Title: Protein abundance in human EBC-1 lung squamous cell carcinoma cells [1-252 of 7064]

EBC-1 is a cultured cell line derived from a human squamous cell carcinoma of the lung and is widely used as a model of MET-amplified lung cancer. Whole-cell lysates were analysed by label-free data-independent acquisition mass spectrometry. This page pools untreated control cells with cells exposed to several test compounds, so it describes the general protein content of the line rather than any single condition.

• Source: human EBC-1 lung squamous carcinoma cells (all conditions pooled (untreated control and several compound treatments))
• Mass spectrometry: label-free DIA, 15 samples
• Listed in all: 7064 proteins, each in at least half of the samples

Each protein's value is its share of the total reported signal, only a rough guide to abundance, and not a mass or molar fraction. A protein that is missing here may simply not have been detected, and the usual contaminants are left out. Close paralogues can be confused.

• ACTG1 – Actin, cytoplasmic 2 [P63261]	1.4%
• GAPD – Glyceraldehyde-3-phosphate dehydrogenase [Q5ZEY3]	1.1%
• KRT19 – Keratin, type I cytoskeletal 19 [P08727]	0.76%
• H4C1 – Histone H4 [P62805]	0.65%
• ENO1 – Alpha-enolase [P06733]	0.56%
• GAPDH – Glyceraldehyde-3-phosphate dehydrogenase [P04406]	0.53%
• ALDOA – Fructose-bisphosphate aldolase A [P04075]	0.53%
• H2BC18 – Histone H2B type 2-F [Q5QNW6]	0.52%
• TUBA1C – Tubulin alpha-1C chain [Q9BQE3]	0.52%
• HSP90AB1 – Heat shock protein HSP 90-beta [P08238]	0.5%
• KRT8 – Keratin, type II cytoskeletal 8 [P05787]	0.5%
• H3-7 – Histone H3-7 [Q5TEC6]	0.43%
• TMSB4X – Thymosin beta-4 [P62328]	0.42%
• NPM1 – Nucleophosmin [P06748]	0.42%
• PDIA3 – Protein disulfide-isomerase A3 [P30101]	0.39%
• RPS27A – Ubiquitin-ribosomal protein eS31 fusion protein [P62979]	0.39%
• HSPA8 – Heat shock cognate 71 kDa protein [P11142]	0.37%
• TPI1 – Triosephosphate isomerase [P60174]	0.35%
• YWHAZ – 14-3-3 protein zeta/delta [P63104]	0.35%
• H2AC7 – Histone H2A type 1-D [P20671]	0.35%
• ANXA2 – Annexin A2 [P07355]	0.34%
• KRT7 – Keratin, type II cytoskeletal 7 [P08729]	0.34%
• NME1 – Nucleoside diphosphate kinase A [P15531]	0.33%
• HNRNPA2B1 – Heterogeneous nuclear ribonucleoproteins A2/B1 [P22626]	0.32%
• S100A6 – Protein S100-A6 [P06703]	0.32%
• KRT18 – Keratin, type I cytoskeletal 18 [P05783]	0.31%
• S100A10 – Protein S100-A10 [P60903]	0.3%
• NCL – Nucleolin [P19338]	0.3%
• PGK1 – Phosphoglycerate kinase 1 [P00558]	0.29%
• PPIA – Peptidyl-prolyl cis-trans isomerase A [P62937]	0.28%
• CFL1 – Cofilin-1 [P23528]	0.28%
• HSPD1 – 60 kDa heat shock protein, mitochondrial [P10809]	0.28%
• HSPA5 – Endoplasmic reticulum chaperone BiP [P11021]	0.27%
• HNRNPA1 – Heterogeneous nuclear ribonucleoprotein A1 [P09651]	0.25%
• HSP90B1 – Endoplasmin [P14625]	0.25%
• PKM – Pyruvate kinase PKM [P14618]	0.25%
• TUBB – Tubulin beta chain [P07437]	0.25%
• CTSD – Cathepsin D [P07339]	0.25%
• H2BC11 – Histone H2B type 1-J [P06899]	0.24%
• HMGB1 – High mobility group protein B1 [P09429]	0.24%
• HMGA1 – High mobility group protein HMG-I/HMG-Y [P17096]	0.23%
• TXN – Thioredoxin [P10599]	0.23%
• PFN1 – Profilin-1 [P07737]	0.23%
• LDHB – L-lactate dehydrogenase B chain [P07195]	0.23%
• ANXA1 – Annexin A1 [P04083]	0.22%
• SET – Protein SET [Q01105]	0.22%
• BANF1 – Barrier-to-autointegration factor [O75531]	0.22%
• HSPA1A – Heat shock 70 kDa protein 1A [P0DMV8]	0.21%
• ENO2 – Gamma-enolase [P09104]	0.21%
• TUBB4A – Tubulin beta-4A chain [P04350]	0.21%
• HSP90AA1 – Heat shock protein HSP 90-alpha [P07900]	0.21%
• SRI – Sorcin [P30626]	0.21%
• NQO1 – NAD(P)H dehydrogenase [quinone] 1 [P15559]	0.21%
• HNRNPC – Heterogeneous nuclear ribonucleoproteins C1/C2 [P07910]	0.21%
• ABCB6 – ATP-binding cassette sub-family B member 6 [Q9NP58]	0.2%
• H1-5 – Histone H1.5 [P16401]	0.2%
• LMNA – Prelamin-A/C [P02545]	0.2%
• EEF1A1 – Elongation factor 1-alpha 1 [P68104]	0.2%
• HNRNPK – Heterogeneous nuclear ribonucleoprotein K [P61978]	0.2%
• EIF5A – Eukaryotic translation initiation factor 5A-1 [P63241]	0.2%
• LGALS1 – Galectin-1 [P09382]	0.2%
• SFN – 14-3-3 protein sigma [P31947]	0.19%
• ALDOC – Fructose-bisphosphate aldolase C [P09972]	0.19%
• EEF1G – Elongation factor 1-gamma [P26641]	0.19%
• CFL2 – Cofilin-2 [Q9Y281]	0.19%
• S100A11 – Protein S100-A11 [P31949]	0.19%
• YWHAB – 14-3-3 protein beta/alpha [P31946]	0.19%
• AHNAK – Neuroblast differentiation-associated protein AHNAK [Q09666]	0.18%
• MIF – Macrophage migration inhibitory factor [P14174]	0.18%
• PPIB – Peptidyl-prolyl cis-trans isomerase B [P23284]	0.18%
• ANXA5 – Annexin A5 [P08758]	0.18%
• TKT – Transketolase [P29401]	0.18%
• RPS20 – Small ribosomal subunit protein uS10 [P60866]	0.17%
• PSAP – Prosaposin [P07602]	0.17%
• GSTO1 – Glutathione S-transferase omega-1 [P78417]	0.17%
• EEF1D – Elongation factor 1-delta [P29692]	0.17%
• PRDX1 – Peroxiredoxin-1 [Q06830]	0.17%
• COTL1 – Coactosin-like protein [Q14019]	0.17%
• DNTTIP2 – Deoxynucleotidyltransferase terminal-interacting protein 2 [Q5QJE6]	0.17%
• EDARADD – phosphopyruvate hydratase [L0R849]	0.16%
• HMGB2 – High mobility group protein B2 [P26583]	0.16%
• PGAM1 – Phosphoglycerate mutase 1 [P18669]	0.16%
• CALR – Calreticulin [P27797]	0.16%
• ATP5F1B – ATP synthase F(1) complex subunit beta, mitochondrial [P06576]	0.16%
• MDH2 – Malate dehydrogenase, mitochondrial [P40926]	0.16%
• ANP32A – Acidic leucine-rich nuclear phosphoprotein 32 family member A [P39687]	0.16%
• CAT – Catalase [P04040]	0.15%
• TXNRD1 – Thioredoxin reductase 1, cytoplasmic [Q16881]	0.15%
• HSPE1 – 10 kDa heat shock protein, mitochondrial [P61604]	0.15%
• RPL12 – Large ribosomal subunit protein uL11 [P30050]	0.15%
• SLC25A3 – Solute carrier family 25 member 3 [Q00325]	0.15%
• FLNA – Filamin-A [P21333]	0.15%
• HNRNPH1 – Heterogeneous nuclear ribonucleoprotein H [P31943]	0.14%
• PTMA – Prothymosin alpha [P06454]	0.14%
• KHDRBS1 – KH domain-containing, RNA-binding, signal transduction-associated protein 1 [Q07666]	0.14%
• EEF2 – Elongation factor 2 [P13639]	0.14%
• RPS3 – Small ribosomal subunit protein uS3 [P23396]	0.14%
• RPL29 – Large ribosomal subunit protein eL29 [P47914]	0.14%
• CNDP2 – Cytosolic non-specific dipeptidase [Q96KP4]	0.14%
• PEBP1 – Phosphatidylethanolamine-binding protein 1 [P30086]	0.13%
• SUMO2 – Small ubiquitin-related modifier 2 [P61956]	0.13%
• CTBP1 – C-terminal-binding protein 1 [Q13363]	0.13%
• PRDX5 – Peroxiredoxin-5, mitochondrial [P30044]	0.13%
• RPL17 – Large ribosomal subunit protein uL22 [P18621]	0.13%
• TRAP1 – Heat shock protein 75 kDa, mitochondrial [Q12931]	0.13%
• GANAB – Neutral alpha-glucosidase AB [Q14697]	0.13%
• LDHA – L-lactate dehydrogenase A chain [P00338]	0.13%
• CAV1 – Caveolin-1 [Q03135]	0.13%
• NAMPT – Nicotinamide phosphoribosyltransferase [P43490]	0.13%
• H2AZ1 – Histone H2A.Z [P0C0S5]	0.13%
• ALYREF – THO complex subunit 4 [Q86V81]	0.13%
• CPD – Carboxypeptidase D [O75976]	0.12%
• NME2 – Nucleoside diphosphate kinase B [P22392]	0.12%
• RPS5 – Small ribosomal subunit protein uS7 [P46782]	0.12%
• ACTN4 – Alpha-actinin-4 [O43707]	0.12%
• RPLP2 – Large ribosomal subunit protein P2 [P05387]	0.12%
• TES – Testin [Q9UGI8]	0.12%
• SP100 – Nuclear autoantigen Sp-100 [P23497]	0.12%
• SLC25A24 – Mitochondrial adenyl nucleotide antiporter SLC25A24 [Q6NUK1]	0.12%
• G6PD – Glucose-6-phosphate 1-dehydrogenase [P11413]	0.12%
• DBI – Acyl-CoA-binding protein [P07108]	0.12%
• PPA1 – Inorganic pyrophosphatase [Q15181]	0.12%
• MYO1E – Unconventional myosin-Ie [Q12965]	0.12%
• KPNB1 – Importin subunit beta-1 [Q14974]	0.12%
• YWHAE – 14-3-3 protein epsilon [P62258]	0.12%
• PARK7 – Parkinson disease protein 7 [Q99497]	0.11%
• PGD – 6-phosphogluconate dehydrogenase, decarboxylating [P52209]	0.11%
• PRDX2 – Peroxiredoxin-2 [P32119]	0.11%
• RPS3A – Small ribosomal subunit protein eS1 [P61247]	0.11%
• NAP1L1 – Nucleosome assembly protein 1-like 1 [P55209]	0.11%
• PCBP2 – Poly(rC)-binding protein 2 [Q15366]	0.11%
• RPS14 – Small ribosomal subunit protein uS11 [P62263]	0.11%
• CYCS – Cytochrome c [P99999]	0.11%
• RPS25 – Small ribosomal subunit protein eS25 [P62851]	0.11%
• P4HB – Protein disulfide-isomerase [P07237]	0.11%
• HNRNPD – Heterogeneous nuclear ribonucleoprotein D0 [Q14103]	0.1%
• TPT1 – Translationally-controlled tumor protein [P13693]	0.1%
• ATP5F1A – ATP synthase F(1) complex subunit alpha, mitochondrial [P25705]	0.1%
• FAHD1 – Oxaloacetate tautomerase FAHD1, mitochondrial [Q6P587]	0.1%
• FSCN1 – Fascin [Q16658]	0.1%
• RPS21 – Small ribosomal subunit protein eS21 [P63220]	0.1%
• RPS15 – Small ribosomal subunit protein uS19 [P62841]	0.099%
• TUBA4A – Tubulin alpha-4A chain [P68366]	0.099%
• YBX1 – Y-box-binding protein 1 [P67809]	0.099%
• TAGLN2 – Transgelin-2 [P37802]	0.099%
• LGALS3 – Galectin-3 [P17931]	0.098%
• HNRNPL – Heterogeneous nuclear ribonucleoprotein L [P14866]	0.098%
• STMN1 – Stathmin [P16949]	0.097%
• CS – Citrate synthase, mitochondrial [O75390]	0.097%
• TMPO – Lamina-associated polypeptide 2, isoform alpha [P42166]	0.096%
• RAN – GTP-binding nuclear protein Ran [P62826]	0.095%
• AGR2 – Anterior gradient protein 2 homolog [O95994]	0.095%
• PTGES3 – Prostaglandin E synthase 3 [Q15185]	0.095%
• GPI – Glucose-6-phosphate isomerase [P06744]	0.094%
• CYB5A – Cytochrome b5 [P00167]	0.094%
• SPATS2L – SPATS2-like protein [Q9NUQ6]	0.093%
• STIP1 – Stress-induced-phosphoprotein 1 [P31948]	0.093%
• GOT2 – Aspartate aminotransferase, mitochondrial [P00505]	0.092%
• SERBP1 – SERPINE1 mRNA-binding protein 1 [Q8NC51]	0.092%
• SLC25A5 – ADP/ATP translocase 2 [P05141]	0.091%
• CLDN1 – Claudin-1 [O95832]	0.091%
• CANX – Calnexin [P27824]	0.09%
• H1-2 – Histone H1.2 [P16403]	0.09%
• PHB1 – Prohibitin 1 [P35232]	0.09%
• CTSC – Dipeptidyl peptidase 1 [P53634]	0.09%
• PCNA – Proliferating cell nuclear antigen [P12004]	0.09%
• PLEC – Plectin [Q15149]	0.09%
• LRRC59 – Leucine-rich repeat-containing protein 59 [Q96AG4]	0.089%
• EIF4A1 – Eukaryotic initiation factor 4A-I [P60842]	0.089%
• MYH9 – Myosin-9 [P35579]	0.089%
• UBE2N – Ubiquitin-conjugating enzyme E2 N [P61088]	0.089%
• COX5B – Cytochrome c oxidase subunit 5B, mitochondrial [P10606]	0.089%
• NPC2 – NPC intracellular cholesterol transporter 2 [P61916]	0.088%
• PPM1G – Protein phosphatase 1G [O15355]	0.088%
• ITGB1 – Integrin beta-1 [P05556]	0.088%
• MYL6 – Myosin light polypeptide 6 [P60660]	0.086%
• RPL10A – Large ribosomal subunit protein uL1 [P62906]	0.086%
• PRKCSH – Glucosidase 2 subunit beta [P14314]	0.086%
• SFPQ – Splicing factor, proline- and glutamine-rich [P23246]	0.085%
• EZR – Ezrin [P15311]	0.085%
• SRSF3 – Serine/arginine-rich splicing factor 3 [P84103]	0.084%
• TXNL1 – Thioredoxin-like protein 1 [O43396]	0.084%
• HNRNPU – Heterogeneous nuclear ribonucleoprotein U [Q00839]	0.084%
• PTBP1 – Polypyrimidine tract-binding protein 1 [P26599]	0.084%
• HNRNPR – Heterogeneous nuclear ribonucleoprotein R [O43390]	0.083%
• PREP – Prolyl endopeptidase [P48147]	0.083%
• CLIC1 – Chloride intracellular channel protein 1 [O00299]	0.082%
• RPL22 – Large ribosomal subunit protein eL22 [P35268]	0.082%
• TRIM28 – Transcription intermediary factor 1-beta [Q13263]	0.082%
• CYC1 – Cytochrome c1, heme protein, mitochondrial [P08574]	0.082%
• RBMX – RNA-binding motif protein, X chromosome [P38159]	0.082%
• RPL23A – Large ribosomal subunit protein uL23 [P62750]	0.081%
• RPL10 – Large ribosomal subunit protein uL16 [P27635]	0.081%
• ANP32B – Acidic leucine-rich nuclear phosphoprotein 32 family member B [Q92688]	0.081%
• CAPZB – F-actin-capping protein subunit beta [P47756]	0.081%
• HINT1 – Adenosine 5'-monophosphoramidase HINT1 [P49773]	0.08%
• MT2A – Metallothionein-2 [P02795]	0.08%
• SRSF8 – Serine/arginine-rich splicing factor 8 [Q9BRL6]	0.079%
• TPM1 – Tropomyosin alpha-1 chain [P09493]	0.079%
• DARS1 – Aspartate--tRNA ligase, cytoplasmic [P14868]	0.079%
• CALM1 – Calmodulin-1 [P0DP23]	0.079%
• RPL5 – Large ribosomal subunit protein uL18 [P46777]	0.079%
• TRIM47 – E3 ubiquitin-protein ligase TRIM47 [Q96LD4]	0.078%
• LCP1 – Plastin-2 [P13796]	0.078%
• SRSF5 – Serine/arginine-rich splicing factor 5 [Q13243]	0.077%
• GLRX3 – Glutaredoxin-3 [O76003]	0.076%
• PSMA1 – Proteasome subunit alpha type-1 [P25786]	0.076%
• CAPNS1 – Calpain small subunit 1 [P04632]	0.076%
• CTNND1 – Catenin delta-1 [O60716]	0.076%
• RPS16 – Small ribosomal subunit protein uS9 [P62249]	0.076%
• LASP1 – LIM and SH3 domain protein 1 [Q14847]	0.076%
• RPS17 – Small ribosomal subunit protein eS17 [P08708]	0.075%
• RPSA – Small ribosomal subunit protein uS2 [P08865]	0.074%
• SUGP1 – SURP and G-patch domain-containing protein 1 [Q8IWZ8]	0.074%
• RPL7 – Large ribosomal subunit protein uL30 [P18124]	0.074%
• KHSRP – Far upstream element-binding protein 2 [Q92945]	0.074%
• SNRPGP15 – Putative small nuclear ribonucleoprotein G-like protein 15 [A8MWD9]	0.073%
• RPS10 – Small ribosomal subunit protein eS10 [P46783]	0.073%
• RPS11 – Small ribosomal subunit protein uS17 [P62280]	0.073%
• DHX9 – ATP-dependent RNA helicase A [Q08211]	0.073%
• RPS4X – Small ribosomal subunit protein eS4, X isoform [P62701]	0.073%
• RPL27A – Large ribosomal subunit protein uL15 [P46776]	0.073%
• XPNPEP3 – Xaa-Pro aminopeptidase 3 [Q9NQH7]	0.073%
• YWHAG – 14-3-3 protein gamma [P61981]	0.072%
• HPRT1 – Hypoxanthine-guanine phosphoribosyltransferase [P00492]	0.072%
• PRDX3 – Thioredoxin-dependent peroxide reductase, mitochondrial [P30048]	0.072%
• FKBP1A – Peptidyl-prolyl cis-trans isomerase FKBP1A [P62942]	0.072%
• H2AC21 – Histone H2A type 2-B [Q8IUE6]	0.071%
• RPL31 – Large ribosomal subunit protein eL31 [P62899]	0.071%
• COX5A – Cytochrome c oxidase subunit 5A, mitochondrial [P20674]	0.07%
• RPS27L – Ribosomal protein eS27-like [Q71UM5]	0.07%
• NONO – Non-POU domain-containing octamer-binding protein [Q15233]	0.07%
• PSMC1 – 26S proteasome regulatory subunit 4 [P62191]	0.07%
• PSMC4 – 26S proteasome regulatory subunit 6B [P43686]	0.07%
• SRSF2 – Serine/arginine-rich splicing factor 2 [Q01130]	0.069%
• RPS2 – Small ribosomal subunit protein uS5 [P15880]	0.069%
• ATP2A2 – Sarcoplasmic/endoplasmic reticulum calcium ATPase 2 [P16615]	0.069%
• TACSTD2 – Tumor-associated calcium signal transducer 2 [P09758]	0.068%
• SNU13 – NHP2-like protein 1 [P55769]	0.068%
• HNRNPDL – Heterogeneous nuclear ribonucleoprotein D-like [O14979]	0.068%
• EWSR1 – RNA-binding protein EWS [Q01844]	0.068%
• PCBP1 – Poly(rC)-binding protein 1 [Q15365]	0.067%
• HSPA9 – Stress-70 protein, mitochondrial [P38646]	0.067%
• LMNB1 – Lamin-B1 [P20700]	0.067%
• RPL19 – Large ribosomal subunit protein eL19 [P84098]	0.067%
• HNRNPM – Heterogeneous nuclear ribonucleoprotein M [P52272]	0.067%
• DDX39A – ATP-dependent RNA helicase DDX39A [O00148]	0.067%
• SOD1 – Superoxide dismutase [Cu-Zn] [P00441]	0.066%
• CCT2 – T-complex protein 1 subunit beta [P78371]	0.066%
• DAZAP1 – DAZ-associated protein 1 [Q96EP5]	0.066%
• DLD – Dihydrolipoyl dehydrogenase, mitochondrial [P09622]	0.066%
• CCT8 – T-complex protein 1 subunit theta [P50990]	0.065%

Simple-epithelium keratins 7, 8, 18 and 19 rank among the most abundant proteins, which fits a carcinoma of epithelial origin. Glycolytic enzymes such as GAPDH, enolase, aldolase A, triosephosphate isomerase and phosphoglycerate kinase, together with histones, chaperones and cytoskeletal actin and tubulin, make up much of the rest of the top of the list. The values are each protein's percentage share of the total signal, not absolute amounts. Because treated and untreated cells are pooled, drug-induced changes in individual proteins are averaged into these values.